# Cep170b (Centrosomal protein 170B), Rattus norvegicus

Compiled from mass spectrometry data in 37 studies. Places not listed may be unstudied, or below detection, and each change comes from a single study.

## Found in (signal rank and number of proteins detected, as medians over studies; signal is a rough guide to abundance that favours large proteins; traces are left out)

• medial prefrontal cortex: rank 720 of 4500 (1 study)
• medial amygdala: rank 880 of 4500 (1 study)
• hippocampus: rank 1000 of 4400 (9 studies, middle half 600 to 1400)
• visual cortex: rank 690 of 1900 (1 study)
• frontal cortex: rank 1400 of 5800 (2 studies, 880 to 1900)
• neocortex: rank 1100 of 3300 (1 study)
• nucleus accumbens: rank 1500 of 5900 (2 studies, 900 to 2200)
• cerebral cortex: rank 1400 of 3900 (1 study)
• cerebellum molecular layer: rank 1700 of 5100 (1 study)
• cortical neurons: rank 1500 of 3300 (2 studies, 1100 to 1800)
• prostate: rank 1600 of 3900 (1 study)
• neurointermediate lobe of pituitary: rank 2300 of 7400 (2 studies, 1800 to 2800)
• spinal cord: rank 2200 of 6700 (2 studies, 1700 to 2700)
• cerebellar white matter: rank 1900 of 4900 (1 study)
• brain: rank 1800 of 3600 (4 studies, 1300 to 2300)
• INS-1E cells: rank 3900 of 10000 (1 study)
• INS-1 cells: rank 2800 of 5000 (1 study)
• cultured neuronal cells: rank 3400 of 6300 (1 study)
• heart: rank 4100 of 6700 (1 study)
• heart primordium: rank 4300 of 7200 (1 study)
• bone marrow mesenchymal stromal cells: rank 4700 of 7300 (1 study)

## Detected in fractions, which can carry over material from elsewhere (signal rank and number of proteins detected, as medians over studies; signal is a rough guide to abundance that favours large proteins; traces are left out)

• frontal cortex, synaptosomes: rank 740 of 6700 (1 study)
• INS-1E cells, nucleus: rank 1600 of 9300 (1 study)
• INS-1E cells, membranes: rank 2700 of 9300 (1 study)

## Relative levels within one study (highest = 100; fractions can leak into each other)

• fractions of INS-1E cells: nucleus 100, membranes 33, whole 21, cytoplasm 8

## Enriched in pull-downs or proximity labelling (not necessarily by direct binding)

• wild-type 14-3-3 pull-down vs K49E mutant 14-3-3 pull-down, both with vehicle — GST-14-3-3 epsilon pull-downs from cortical neuron lysate of embryonic rats — quantified only in WT vehicle (n=3)

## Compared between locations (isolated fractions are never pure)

• cytoplasm vs total lysate — Rattus norvegicus INS-1E cells — 3.2x lower (n=3)
• nucleus vs total lysate — Rattus norvegicus INS-1E cells — 4.3x higher (n=3)

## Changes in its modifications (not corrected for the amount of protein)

• S1122 phosphorylation (D4A1G8): myocardial hypertrophy and fibrosis model vs control — rat cardiac cells in an in vitro model of myocardial hypertrophy and fibrosis — 1.7x lower (n=3)
• S1166 and/or S1171 phosphorylation (D4A1G8): aripiprazole vs untreated — differentiated rat L6 myotubes — 2x lower (n=4)
• T529 phosphorylation (D4A1G8): cyclosporine A (3 days) vs saline vehicle — kidney of Wistar rats — 2x higher (n=4)